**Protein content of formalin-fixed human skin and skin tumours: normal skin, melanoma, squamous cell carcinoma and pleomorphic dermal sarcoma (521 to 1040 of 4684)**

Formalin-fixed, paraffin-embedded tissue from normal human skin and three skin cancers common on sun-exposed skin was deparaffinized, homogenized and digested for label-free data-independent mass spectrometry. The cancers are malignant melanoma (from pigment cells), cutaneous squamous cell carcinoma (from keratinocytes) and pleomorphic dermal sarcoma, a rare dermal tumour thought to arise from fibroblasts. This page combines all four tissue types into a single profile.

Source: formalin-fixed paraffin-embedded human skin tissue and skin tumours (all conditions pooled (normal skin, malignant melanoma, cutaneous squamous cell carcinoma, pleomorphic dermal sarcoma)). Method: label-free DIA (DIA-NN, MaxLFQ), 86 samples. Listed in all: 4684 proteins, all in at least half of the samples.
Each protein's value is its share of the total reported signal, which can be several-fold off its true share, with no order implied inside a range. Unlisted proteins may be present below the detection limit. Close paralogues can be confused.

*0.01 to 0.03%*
- AARS1
- ACAA2
- ACADM
- ACAT1
- ACAT2
- ACLY
- ACO2
- ACOT1
- ACOT7
- ACSL1
- ACTR1A
- ADK
- AEBP1
- AHNAK2
- AHSG
- AK3
- AKR1A1
- AKR1B1
- AKR1C3
- AKR7A2
- ALDH1A1
- ALOX5AP
- ANP32B
- ANPEP
- ANXA3
- ANXA7
- ANXA8L1
- AOC3
- AP1G1
- AP1M1
- AP2M1
- AP3B1
- APEH
- APEX1
- APOB
- ARCN1
- ARF6
- ARG1
- ARHGDIB
- ARL6IP5
- ARPC1A
- ARPC1B
- ARPC5L
- ASAH1
- ASPH
- ASS1
- ATAD3A
- ATL3
- ATP1B3
- ATP5PD
- ATP5PO
- ATP6V0D1
- ATP6V1B2
- ATP6V1E1
- ATP6V1G1
- B2M
- BANF1
- BMP2K
- BTF3L4
- BUB3
- BZW2
- C1QC
- C4BPA
- C5
- C8A
- C9
- CALML3
- CAPNS1
- CAPZA2
- CARHSP1
- CAST
- CAV1
- CAVIN3
- CBR3
- CCAR2
- CCT5
- CCT6A
- CCT7
- CD14
- CD44
- CD59
- CD63
- CDC37
- CDC42
- CDH1
- CDIPT
- CEACAM1
- CHCHD3
- CHMP2A
- CHMP4B
- CIRBP
- CISD2
- CKB
- CLIC4
- CLTA
- CLTB
- CLU
- CMPK1
- CNN1
- CNN3
- CNP
- COL11A1
- COL15A1
- COL5A3
- COL7A1
- COLGALT1
- COPB2
- COPG1
- CORO1B
- COX5A
- CP
- CPNE1
- CPNE3
- CS
- CSE1L
- CSRP1
- CTNNA1
- CTNND1
- CTSB
- CTSZ
- CTTN
- CYB5R1
- CYBRD1
- CYC1
- CYFIP1
- CYRIB
- DAD1
- DBI
- DBNL
- DDB1
- DDX1
- DDX21
- DDX3X
- DDX5
- DDX6
- DECR1
- DHRS7
- DHX15
- DLD
- DNAJB11
- DNM1L
- DNM2
- DPM1
- DSC3
- DSG1
- DYNC1I2
- ECH1
- EHD4
- EIF3A
- EIF3B
- EIF3D
- EIF3F
- EIF3G
- EIF3H
- EIF3I
- EIF3J
- EIF3L
- EIF4A3
- EIF4B
- EIF4G1
- EIF4H
- EIF5
- ELAVL1
- ELOB
- EMD
- EPRS1
- ERAP1
- ERLIN2
- ERO1A
- ERP29
- ERP44
- ETF1
- ETFA
- ETFB
- ETHE1
- FARSA
- FARSB
- FERMT3
- FH
- FKBP2
- FKBP3
- FKBP9
- FLII
- FLNC
- FUBP1
- FXR1
- G3BP1
- GARS1
- GART
- GC
- GET3
- GLO1
- GMPS
- GOT1
- GPD1
- GPS1
- GPX1
- GRHPR
- GSPT1
- GSR
- GSS
- H1-10
- H2BC1
- HADH
- HARS1
- HCK
- HDAC2
- HDLBP
- HEXA
- HEXB
- HLA-B
- HLA-DRA
- HM13
- HMGB1
- HMGB2
- HNRNPAB
- HNRNPDL
- HNRNPH1
- HNRNPL
- HRG
- HSD17B4
- HSPA2
- HSPA4
- HTRA1
- HYOU1
- IARS1
- IDE
- IDH3A
- IFI16
- IGHG3
- IGHV3-7
- IGHV3-74
- IGHV4-38-2
- IGHV6-1
- IGKV4-1
- IGLV1-47
- ILK
- IMMT
- IMPA1
- IPO7
- ITIH2
- ITIH4
- IVL
- KARS1
- KCTD12
- KHDRBS1
- KIF5B
- KRAS
- KRT7
- KRT73
- KRT78
- KRT79
- KRT8
- KRT86
- LAMA5
- LAMB1
- LAMB2
- LAMC1
- LASP1
- LIMA1
- LMAN1
- LMAN2
- LMNB2
- LPP
- LRG1
- LRPPRC
- LRRC47
- LRRC59
- LTA4H
- LYPLA1
- MAGOH/MAGOHB
- MAP4
- MAPK14
- MAPK3
- MAPRE1
- MAT2A
- MATR3
- MCTS1
- MOGS
- MPO
- MTCH2
- MTDH
- MTHFD1
- MX1
- MYADM
- MYH10
- MYH14
- MYO1B
- MYO1D
- MYOF
- NACA
- NAP1L4
- NARS1
- NDRG1
- NDUFA13
- NDUFS1
- NDUFS3
- NIBAN2
- NID1
- NID2
- NNMT
- NOP56
- NPEPPS
- NSDHL
- NSF
- NSFL1C
- NSMCE3
- NT5E
- NUP155
- OGDH
- OLA1
- OLFML3
- OTUB1
- PABPN1
- PAFAH1B1
- PAFAH1B3
- PAICS
- PALLD
- PCYOX1
- PDAP1
- PDCD10
- PDCD4
- PDCD6IP
- PDHA1
- PDHB
- PDIA6
- PDLIM1
- PDLIM5
- PDLIM7
- PEPD
- PFDN2
- PFKM
- PFKP
- PFN2
- PGM1
- PGM2
- PGRMC1
- PGRMC2
- PIP4K2A
- PITPNB
- PKP3
- PLIN3
- PLOD3
- PLS3
- PML
- POF1B
- POR
- POTEI
- PPA2
- PPP1R12A
- PPP3CA
- PRDX4
- PRKACA
- PRKAR2A
- PRMT1
- PRPF19
- PRTN3
- PRXL2A
- PSMA2
- PSMA4
- PSMB1
- PSMB3
- PSMB4
- PSMB9
- PSMC2
- PSMD12
- PSMD13
- PSMD2
- PSMD3
- PSMD5
- PSMD7
- PSMD8
- PSME3
- PTGES3
- PTK7
- PTPA
- PTPN1
- PYCARD
- PYGL
- PYGM
- QARS1
- RAB10
- RAB14
- RAB18
- RAB1A
- RAB2A
- RAB5C
- RAD23B
- RALA
- RALB
- RANBP1
- RAP2B
- RARS1
- RBM14
- RBM8A
- RCC1
- RCC2
- RCN1
- RECQL
- RHOA
- RNPEP
- RPL36AL
- RPLP2
- RPS12
- RPS14
- RPS17
- RPS21
- RPS23
- RPS28
- RPS5
- RRBP1
- RSL1D1
- RTCB
- RTN4
- RUVBL2
- S100A4
- SACM1L
- SAMHD1
- SAR1A
- SARNP
- SARS1
- SBDS
- SCARB2
- SDHA
- SDHB
- SEC22B
- SEC31A
- SEC61A1
- SEC61B
- SEPTIN11
- SEPTIN7
- SERBP1
- SERPINB1
- SERPINB6
- SF3B1
- SF3B2
- SF3B3
- SH3BGRL
- SH3BGRL3
- SHMT2
- SLC25A1
- SLC25A11
- SLC25A13
- SLC25A24
- SLC3A2
- SNRNP70
- SNRPD1
- SNRPD2
- SNTB2
- SNX2
- SNX3
- SOD1
- SOD3
- SPCS2
- SPRR1B
- SQOR
- SRI
- SRM
- SRRT
- SSB
- SSR1
- SSRP1
- ST13
- STMN1
- STT3A
- SUMO1
- SURF4
- SYNCRIP
- SYPL1
- TAP1
- TAP2
- TAPBP
- TARS1
- TBCB
- TECR
- TFRC
- THBS1
- THY1
- TIAL1
- TIMP3
- TM9SF4
- TMA7
- TMED2
- TMED4
- TMEM33
- TMEM43
- TMPO
- TMSB4X
- TMX1
- TPT1
- TRIM28
- TSN
- TTLL12
- TTR
- TUBB6
- U2AF1
- U2AF2
- UBA1
- UFL1
- UGDH
- UGP2
- UQCRC1
- UQCRC2
- UQCRFS1
- USO1
- USP5
- UTRN
- VAMP3
- VAPA
- VARS1
- VCAN
- VPS26A
- VPS29
- VPS4B
- VWF
- XPO1
- YARS1
- YBX1
- YBX3
- ZYX